== Drosophila melanogaster oys, Lysophospholipid acyltransferase 6 ==

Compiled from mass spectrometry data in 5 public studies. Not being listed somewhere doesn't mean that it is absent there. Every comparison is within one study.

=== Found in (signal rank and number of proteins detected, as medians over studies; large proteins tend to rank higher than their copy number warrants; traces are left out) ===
  larva  no. 3100 of 5000 (1 study)
  prepupa  no. 4300 of 6900 (1 study)

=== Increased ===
  Drosophila S2R+ cells; Fl(2)d knockdown vs lacZ control knockdown: 1.9× (n=4)
  Drosophila S2R+ cells; Virilizer knockdown vs lacZ control knockdown: 1.6× (n=4)

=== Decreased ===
  fat body of third instar Drosophila melanogaster larvae; POLγ exonuclease-deficient mtDNA mutator vs tamas wild-type control: 2.1× (n=4)

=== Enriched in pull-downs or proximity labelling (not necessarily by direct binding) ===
  NeutrAvidin pull-downs of biotinylated proteins from fat body of Drosophila melanogaster larvae 6 h after wing imaginal disc ablation; Golgi Mgat2-TurboID vs lacZ without TurboID: 3× (n=3)
  streptavidin pull-downs of biotinylated proteins from Drosophila S2 cells; dSTING-MiniTurbo pull-down vs EGFP control: 3× (n=6)